NADH dehydrogenase [ubiquinone] 1 alpha subcomplex subunit 12 (NDUFA12) in Macaca mulatta [A0A1D5R6K9]

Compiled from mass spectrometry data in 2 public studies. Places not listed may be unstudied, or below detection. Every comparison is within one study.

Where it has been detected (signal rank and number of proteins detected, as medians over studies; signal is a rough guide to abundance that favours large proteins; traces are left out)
• heart	#240 of 3300 (1 study)
• supramarginal gyrus	#580 of 6200 (1 study)
• hypothalamus	#620 of 6100 (1 study)
• hippocampus	#630 of 5800 (1 study)
• kidney	#630 of 5900 (1 study)
• skeletal muscle	#410 of 2000 (1 study)
• primary visual cortex	#330 of 1200 (1 study)
• frontal pole	#730 of 6000 (1 study)
• duodenum	#750 of 5900 (1 study)
• superior temporal gyrus	#790 of 6000 (1 study)
• entorhinal cortex	#480 of 1300 (1 study)
• dorsolateral prefrontal cortex	#480 of 1100 (1 study)
• liver	#1000 of 4900 (1 study)
• stomach	#1200 of 6600 (1 study)
• pituitary gland	#1300 of 7200 (1 study)
• pancreas	#1200 of 5300 (1 study)
• adrenal gland	#1500 of 7100 (1 study)
• ileocecum	#1400 of 5300 (1 study)
• fallopian tube	#1700 of 6400 (1 study)
• spleen	#1800 of 6400 (1 study)
• thymus	#1900 of 6800 (1 study)
• ovary	#1600 of 4400 (1 study)
• skin of back	#1800 of 5300 (1 study)
• cecum	#2000 of 6500 (1 study)
• thyroid gland	#1900 of 5000 (1 study)
• carotid artery	#1800 of 4500 (1 study)
• aortic arch	#2100 of 4800 (1 study)
• facial skin	#1800 of 3400 (1 study)
• femoral vein	#1800 of 3300 (1 study)
• femoral artery	#2000 of 3500 (1 study)
• uterus	#2800 of 4800 (1 study)
• lung	#3300 of 6200 (1 study)